## Neurite proteome of human iPSC-derived glutamatergic neurons grown through porous membranes [1-226 of 4993]

Human induced pluripotent stem cells carrying an inducible NGN2 transgene were converted into immature glutamatergic forebrain neurons. They were grown for seven days on porous inserts with 3 µm pores, coated with laminin only on the underside, so that neurites grew through to the lower surface. After the cell bodies were removed from the top, material on the underside was collected as the neurite fraction. These cells are unedited clones from a CRISPR experiment targeting ZNF804A, a zinc-finger gene associated with schizophrenia.

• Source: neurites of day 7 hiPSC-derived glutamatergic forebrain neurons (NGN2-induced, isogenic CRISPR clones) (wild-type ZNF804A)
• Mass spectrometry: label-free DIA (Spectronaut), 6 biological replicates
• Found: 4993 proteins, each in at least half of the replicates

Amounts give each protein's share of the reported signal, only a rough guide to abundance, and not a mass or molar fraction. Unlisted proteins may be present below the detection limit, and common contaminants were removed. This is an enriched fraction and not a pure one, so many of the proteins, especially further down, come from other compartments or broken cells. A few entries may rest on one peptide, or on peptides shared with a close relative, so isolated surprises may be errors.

gene name,description,amount (%),annotated in
TUBA1A,Tubulin alpha-1A chain,2.9,cytoplasm and cytoskeleton
EEF1A1,Elongation factor 1-alpha 1,2.5,cytoplasm and nucleus
TUBB,Tubulin beta chain,1.6,cytoplasm and cytoskeleton
PRDX1,Peroxiredoxin-1,1.3,cytoplasm and melanosome
TUBB4B,Tubulin beta-4B chain,1.3,cytoplasm and cytoskeleton
TUBB2B,Tubulin beta-2B chain,1.2,cytoplasm and cytoskeleton
ACTB/ACTG1,"Actin, cytoplasmic 1",1.1,cytoplasm and cytoskeleton
INA,Alpha-internexin,0.85,
GAPDH,Glyceraldehyde-3-phosphate dehydrogenase,0.81,cytoplasm and cytosol
YWHAE,14-3-3 protein epsilon,0.78,nucleus and cytoplasm
DPYSL3,Dihydropyrimidinase-related protein 3,0.77,cytoplasm and cell projection
TUBB3,Tubulin beta-3 chain,0.71,cytoplasm and cytoskeleton
TUBB2A,Tubulin beta-2A chain,0.68,cytoplasm and cytoskeleton
UBB,Polyubiquitin-B,0.64,
HSP90AA1,Heat shock protein HSP 90-alpha,0.63,nucleus and cytoplasm
H2AZ1/H2AZ2,Histone H2A.Z,0.63,nucleus and chromosome
ANXA5,Annexin A5,0.59,
PKM,Pyruvate kinase PKM,0.57,cytoplasm and nucleus
NEFM,Neurofilament medium polypeptide,0.56,cytoplasm and cytoskeleton
HSPA8,Heat shock cognate 71 kDa protein,0.54,cytoplasm and melanosome
ACTBL2,Beta-actin-like protein 2,0.54,cytoplasm and cytoskeleton
ATP5F1B,"ATP synthase F(1) complex subunit beta, mitochondrial",0.51,mitochondrion
YWHAG,14-3-3 protein gamma,0.49,cytoplasm and cytosol
CRMP1,Dihydropyrimidinase-related protein 1,0.49,cytoplasm and cytoskeleton
LDHB,L-lactate dehydrogenase B chain,0.47,cytoplasm and mitochondrion
CKB,Creatine kinase B-type,0.47,cytoplasm and cytosol
CFL1,Cofilin-1,0.44,nucleus and cytoplasm
DPYSL2,Dihydropyrimidinase-related protein 2,0.44,
H2BC12/H2BC12L/H2BC5/…,Histone H2B type 1-K,0.43,nucleus and chromosome
ALDOA,Fructose-bisphosphate aldolase A,0.39,cytoplasm and myofibril
ATP5F1A,"ATP synthase F(1) complex subunit alpha, mitochondrial",0.38,mitochondrion and cell membrane
PDIA3,Protein disulfide-isomerase A3,0.37,endoplasmic reticulum and melanosome
NEFL,Neurofilament light polypeptide,0.36,cell projection and axon
HSP90AB1,Heat shock protein HSP 90-beta,0.33,cytoplasm and melanosome
IDH1,Isocitrate dehydrogenase [NADP] cytoplasmic,0.32,cytoplasm and cytosol
MAP1B,Microtubule-associated protein 1B,0.31,cytoplasm and cytoskeleton
HNRNPA2B1,Heterogeneous nuclear ribonucleoproteins A2/B1,0.31,nucleus and nucleoplasm
MAP1LC3B2/MAP1LC3B,Microtubule-associated protein 1 light chain 3 beta 2,0.3,cytoplasmic vesicle and autophagosome membrane
YWHAZ,14-3-3 protein zeta/delta,0.26,cytoplasm and melanosome
HSP90B1,Endoplasmin,0.26,endoplasmic reticulum and sarcoplasmic reticulum lumen
STMN1,Stathmin,0.25,cytoplasm and cytoskeleton
PRPH,Peripherin,0.25,cytoplasm and cytoskeleton
VCP,Transitional endoplasmic reticulum ATPase,0.23,cytoplasm and cytosol
EEF2,Elongation factor 2,0.23,cytoplasm and nucleus
NCL,Nucleolin,0.23,nucleus and nucleolus
CLTC,Clathrin heavy chain 1,0.23,cytoplasmic vesicle membrane and membrane
PGD,"6-phosphogluconate dehydrogenase, decarboxylating",0.22,cytoplasm
HNRNPM,Heterogeneous nuclear ribonucleoprotein M,0.22,nucleus and nucleolus
DAAM2,Disheveled-associated activator of morphogenesis 2,0.22,
ATP1A3,Sodium/potassium-transporting ATPase subunit alpha-3,0.22,cell membrane
RAN,GTP-binding nuclear protein Ran,0.21,nucleus and cytoplasm
HNRNPA1,Heterogeneous nuclear ribonucleoprotein A1,0.21,
RTN4,Reticulon-4,0.21,endoplasmic reticulum and cell membrane
SFPQ,"Splicing factor, proline- and glutamine-rich",0.21,nucleus and cytoplasm
YWHAB,14-3-3 protein beta/alpha,0.21,cytoplasm and melanosome
PRDX2,Peroxiredoxin-2,0.2,cytoplasm
PFN1,Profilin-1,0.2,cytoplasm and cytoskeleton
STMN2,Stathmin-2,0.2,cytoplasm and perinuclear region
RAB6B,Ras-related protein Rab-6B,0.2,Golgi and endoplasmic reticulum
PLD3,5'-3' exonuclease PLD3,0.2,endoplasmic reticulum and lysosome
H4C1,Histone H4,0.19,nucleus and chromosome
RAB7A,Ras-related protein Rab-7a,0.19,cytoplasmic vesicle and phagosome membrane
MARCKS,Myristoylated alanine-rich C-kinase substrate,0.19,cell membrane and cytoplasm
PRDX5,"Peroxiredoxin-5, mitochondrial",0.19,mitochondrion and cytoplasm
TPM2,Tropomyosin beta chain,0.18,cytoplasm and cytoskeleton
HSPD1,"60 kDa heat shock protein, mitochondrial",0.18,mitochondrion
TCP1,T-complex protein 1 subunit alpha,0.18,cytoplasm and cytosol
CTSD,Cathepsin D,0.18,lysosome and melanosome
ENO1,Alpha-enolase,0.18,cytoplasm and cell membrane
UBA1,Ubiquitin-like modifier-activating enzyme 1,0.18,cytoplasm and mitochondrion
VDAC2,Non-selective voltage-gated ion channel VDAC2,0.17,mitochondrion and membrane
CCT7,T-complex protein 1 subunit eta,0.17,cytoplasm
DCX,Neuronal migration protein doublecortin,0.17,cytoplasm and cell projection
SUMO3/SUMO2/SUMO4,Small ubiquitin-related modifier 3,0.17,cytoplasm and nucleus
CCT8,T-complex protein 1 subunit theta,0.17,cytoplasm and cytoskeleton
HNRNPU,Heterogeneous nuclear ribonucleoprotein U,0.17,nucleus and chromosome
PPIA,Peptidyl-prolyl cis-trans isomerase A,0.17,cytoplasm and secreted
DDX39B,Spliceosome RNA helicase DDX39B,0.16,nucleus and cytoplasm
KIF5C,Kinesin heavy chain isoform 5C,0.16,cytoplasm and cytoskeleton
DYNC1H1,Cytoplasmic dynein 1 heavy chain 1,0.16,cytoplasm and cytoskeleton
ACOT7,Cytosolic acyl coenzyme A thioester hydrolase,0.16,cytoplasm and cytosol
GAP43,Neuromodulin,0.16,cell membrane and cell projection
STIP1,Stress-induced-phosphoprotein 1,0.16,cytoplasm and nucleus
CCT6A,T-complex protein 1 subunit zeta,0.16,cytoplasm
CCT2,T-complex protein 1 subunit beta,0.15,cytoplasm
PSMA7,Proteasome subunit alpha type-7,0.15,cytoplasm and nucleus
UPF2,Regulator of nonsense transcripts 2,0.15,cytoplasm and perinuclear region
GDI2,Rab GDP dissociation inhibitor beta,0.15,cytoplasm and membrane
HNRNPD,Heterogeneous nuclear ribonucleoprotein D0,0.15,nucleus and cytoplasm
HNRNPK,Heterogeneous nuclear ribonucleoprotein K,0.15,cytoplasm and nucleus
LMNB1,Lamin-B1,0.15,nucleus
GNAO1,Guanine nucleotide-binding protein G(o) subunit alpha,0.15,cell membrane and membrane
NPM1,Nucleophosmin,0.15,nucleus and nucleolus
MAPT,Microtubule-associated protein,0.15,
NME1-NME2,Nucleoside diphosphate kinase,0.15,
CCT4,T-complex protein 1 subunit delta,0.14,cytoplasm and melanosome
PAFAH1B3,Platelet-activating factor acetylhydrolase IB subunit alpha1,0.14,cytoplasm
UCHL1,Ubiquitin carboxyl-terminal hydrolase isozyme L1,0.14,cytoplasm and endoplasmic reticulum
CLIC1,Chloride intracellular channel protein 1,0.14,nucleus and cytoplasm
ACAT2,"Acetyl-CoA acetyltransferase, cytosolic",0.14,cytoplasm and cytosol
MDH1,"Malate dehydrogenase, cytoplasmic",0.14,cytoplasm and cytosol
RBP1,Retinol-binding protein 1,0.14,cytoplasm and lipid droplet
CCT5,T-complex protein 1 subunit epsilon,0.14,cytoplasm and cytoskeleton
RPSA,Small ribosomal subunit protein uS2,0.14,cell membrane and cytoplasm
YWHAH,14-3-3 protein eta,0.14,
ST13,Hsc70-interacting protein,0.14,cytoplasm
CAPN2,Calpain-2 catalytic subunit,0.13,cytoplasm and cell membrane
RAB11B,Ras-related protein Rab-11B,0.13,recycling endosome membrane and cytoplasmic vesicle
ADH5,Alcohol dehydrogenase class-3,0.13,cytoplasm
PSMA1,Proteasome subunit alpha type-1,0.13,cytoplasm and nucleus
APMAP,Adipocyte plasma membrane-associated protein,0.13,membrane
VAT1,Synaptic vesicle membrane protein VAT-1 homolog,0.13,cytoplasm and mitochondrion
KHSRP,Far upstream element-binding protein 2,0.13,nucleus and cytoplasm
DPYSL4,Dihydropyrimidinase-related protein 4,0.13,cytoplasm
EPB41L3,Band 4.1-like protein 3,0.13,cytoplasm and cytoskeleton
ANXA2,Annexin A2,0.13,secreted and extracellular space
DDAH2,Putative hydrolase DDAH2,0.13,cytoplasm and mitochondrion
DBN1,Drebrin,0.13,cytoplasm and cell projection
LDHA,L-lactate dehydrogenase A chain,0.12,cytoplasm
CNDP2,Cytosolic non-specific dipeptidase,0.12,cytoplasm
EEF1G,Elongation factor 1-gamma,0.12,
FASN,Fatty acid synthase,0.12,cytoplasm and melanosome
PYGB,"Glycogen phosphorylase, brain form",0.12,
MAP2,Microtubule-associated protein 2,0.12,cytoplasm and cytoskeleton
EIF4A1,Eukaryotic initiation factor 4A-I,0.12,cytoplasm and perinuclear region
SRSF2,Serine/arginine-rich splicing factor 2,0.12,nucleus and nucleoplasm
YWHAQ,14-3-3 protein theta,0.12,cytoplasm
TKT,Transketolase,0.12,
AKR1B1,Aldo-keto reductase family 1 member B1,0.12,cytoplasm
RAC1,Ras-related C3 botulinum toxin substrate 1,0.12,cell membrane and melanosome
KPNB1,Importin subunit beta-1,0.12,cytoplasm and nucleus
HSP90AB4P,Putative heat shock protein HSP 90-beta 4,0.11,cytoplasm
PARK7,Parkinson disease protein 7,0.11,cell membrane and cytoplasm
WDR1,WD repeat-containing protein 1,0.11,cytoplasm and cytoskeleton
HSPA4,Heat shock 70 kDa protein 4,0.11,cytoplasm
STXBP1,Syntaxin-binding protein 1,0.11,cytoplasm and cytosol
RAD23B,UV excision repair protein RAD23 homolog B,0.11,nucleus and cytoplasm
GANAB,Neutral alpha-glucosidase AB,0.11,endoplasmic reticulum and Golgi
H3-7,Histone H3-7,0.11,nucleus and chromosome
SRSF6,Serine/arginine-rich splicing factor 6,0.11,nucleus
MAPRE1,Microtubule-associated protein RP/EB family member 1,0.11,cytoplasm and cytoskeleton
PSMA4,Proteasome subunit alpha type-4,0.11,cytoplasm and nucleus
MDH2,"Malate dehydrogenase, mitochondrial",0.11,mitochondrion
TUBAL3,Tubulin alpha chain-like 3,0.11,cytoplasm and cytoskeleton
EDIL3,EGF-like repeat and discoidin I-like domain-containing protein 3,0.11,secreted
CCT3,T-complex protein 1 subunit gamma,0.11,cytoplasm
PRDX6,Peroxiredoxin-6,0.11,cytoplasm and lysosome
SARS1,Serine--tRNA ligase,0.11,
ARPC4,Actin-related protein 2/3 complex subunit 4,0.1,cytoplasm and cytoskeleton
ACLY,ATP-citrate synthase,0.1,cytoplasm and cytosol
PHB1,Prohibitin 1,0.1,mitochondrion and nucleus
RPS3,Small ribosomal subunit protein uS3,0.1,cytoplasm and nucleus
HNRNPC,Heterogeneous nuclear ribonucleoproteins C1/C2,0.1,nucleus
HSPA5,Endoplasmic reticulum chaperone BiP,0.1,endoplasmic reticulum and melanosome
TUBA4B,Tubulin-like protein alpha-4B,0.1,cytoplasm and cytoskeleton
HNRNPH1,Heterogeneous nuclear ribonucleoprotein H,0.1,nucleus and nucleoplasm
TUBB6,Tubulin beta-6 chain,0.1,cytoplasm and cytoskeleton
IGF2BP1,Insulin-like growth factor 2 mRNA-binding protein 1,0.1,nucleus and cytoplasm
VDAC1,Non-selective voltage-gated ion channel VDAC1,0.1,mitochondrion and cell membrane
GARS1,Glycine--tRNA ligase,0.1,cytoplasm and cell projection
PHGDH,D-3-phosphoglycerate dehydrogenase,0.1,
FUS,RNA-binding protein FUS,0.099,nucleus
SLC25A5,ADP/ATP translocase 2,0.099,mitochondrion and membrane
DYNC1LI1,Cytoplasmic dynein 1 light intermediate chain 1,0.099,cytoplasm and chromosome
RUFY3,Protein RUFY3,0.098,cytoplasm and endomembrane system
HK1,Hexokinase-1,0.098,mitochondrion and cytoplasm
NES,Nestin,0.097,
AHCY,Adenosylhomocysteinase,0.096,cytoplasm and melanosome
TUBA4A,Tubulin alpha-4A chain,0.096,cytoplasm and cytoskeleton
UBE2V2,Ubiquitin-conjugating enzyme E2 variant 2,0.096,
KHDRBS3,"KH domain-containing, RNA-binding, signal transduction-associated protein 3",0.095,nucleus
A2ML1,Alpha-2-macroglobulin-like protein 1,0.094,secreted
CAPZA2,F-actin-capping protein subunit alpha-2,0.094,
UGP2,UTP--glucose-1-phosphate uridylyltransferase,0.094,cytoplasm
ACTR1A,Alpha-centractin,0.094,cytoplasm and cytoskeleton
UBE2N,Ubiquitin-conjugating enzyme E2 N,0.093,nucleus and cytoplasm
ELAVL4,ELAV-like protein 4,0.093,cytoplasm and perikaryon
HSPA9,"Stress-70 protein, mitochondrial",0.093,mitochondrion and nucleus
PHB2,Prohibitin-2,0.092,mitochondrion and cytoplasm
RBMX,"RNA-binding motif protein, X chromosome",0.092,nucleus
SELENON,Selenoprotein N,0.091,endoplasmic reticulum
TUBB8,Tubulin beta-8 chain,0.091,cytoplasm and cytoskeleton
XRCC6,X-ray repair cross-complementing protein 6,0.091,nucleus and chromosome
FLNC,Filamin-C,0.09,cytoplasm and membrane
SRSF3,Serine/arginine-rich splicing factor 3,0.09,nucleus and cytoplasm
PFN2,Profilin-2,0.089,cytoplasm and cytoskeleton
SLC25A3,Solute carrier family 25 member 3,0.089,mitochondrion
MSN,Moesin,0.089,cell membrane and cytoplasm
ACTN4,Alpha-actinin-4,0.088,nucleus and cytoplasm
PGK1,Phosphoglycerate kinase 1,0.088,cytoplasm and cytosol
ARPC2,Actin-related protein 2/3 complex subunit 2,0.087,cytoplasm and cytoskeleton
PPIB,Peptidyl-prolyl cis-trans isomerase B,0.087,virion and endoplasmic reticulum
MATR3,Matrin-3,0.087,nucleus
SEPTIN2,Septin-2,0.087,cytoplasm and cytoskeleton
TPM3,Tropomyosin alpha-3 chain,0.086,
PAFAH1B1,Platelet-activating factor acetylhydrolase IB subunit beta,0.085,cytoplasm and cytoskeleton
ADD1,Alpha-adducin,0.085,cytoplasm and cytoskeleton
SEPTIN7,Septin-7,0.085,cytoplasm and chromosome
KLC1,Kinesin light chain 1,0.084,cell projection and growth cone
SNCG,Gamma-synuclein,0.084,cytoplasm and perinuclear region
DHX9,ATP-dependent RNA helicase A,0.083,nucleus and nucleoplasm
DCTN2,Dynactin subunit 2,0.083,cytoplasm and cytoskeleton
FABP3,"Fatty acid-binding protein, heart",0.083,cytoplasm
MYH10,Myosin-10,0.083,cell projection and lamellipodium
TAGLN3,Transgelin-3,0.083,
PFKM,"ATP-dependent 6-phosphofructokinase, muscle type",0.082,cytoplasm
CAND1,Cullin-associated NEDD8-dissociated protein 1,0.081,cytoplasm and nucleus
VIM,Vimentin,0.081,cytoplasm and cytoskeleton
TALDO1,Transaldolase,0.081,nucleus and cytoplasm
TRIM28,Transcription intermediary factor 1-beta,0.079,nucleus
LRRK1,Leucine-rich repeat serine/threonine-protein kinase 1,0.079,cytoplasm and cell membrane
AHCYL1,S-adenosylhomocysteine hydrolase-like protein 1,0.079,endoplasmic reticulum and cytoplasm
HYOU1,Hypoxia up-regulated protein 1,0.079,endoplasmic reticulum
TUFM,"Elongation factor Tu, mitochondrial",0.079,mitochondrion
PSMC2,26S proteasome regulatory subunit 7,0.078,cytoplasm
HMGCS1,"Hydroxymethylglutaryl-CoA synthase, cytoplasmic",0.077,cytoplasm
ACTR2,Actin-related protein 2,0.076,cytoplasm and cytoskeleton
NRAS,GTPase NRas,0.076,cell membrane and Golgi
PLBD2,Putative phospholipase B-like 2,0.075,lysosome
VPS41,Vacuolar protein sorting-associated protein 41 homolog,0.075,endosome membrane and late endosome membrane
ARHGDIA,Rho GDP-dissociation inhibitor 1,0.074,cytoplasm
POLR3D,DNA-directed RNA polymerase III subunit RPC4,0.074,nucleus
TPI1,Triosephosphate isomerase,0.074,cytoplasm
SET,Protein SET,0.073,cytoplasm and cytosol
DPYSL5,Dihydropyrimidinase-related protein 5,0.073,cytoplasm
PAK2,Serine/threonine-protein kinase PAK 2,0.073,cytoplasm and nucleus

Tubulin alpha-1A and elongation factor 1-alpha lead the list. Other tubulins, including the neuron-specific TUBB3, and the neurofilament proteins alpha-internexin, NEFM and NEFL are also abundant. The growth-cone and axon guidance proteins DPYSL2, DPYSL3 and CRMP1 are also near the top, as expected for growing neurites. Histones are still detected, so this fraction is enriched for neurites rather than free of cell-body material. The replicates are repeat cultures of two unedited clones derived from a single donor line, not separate individuals.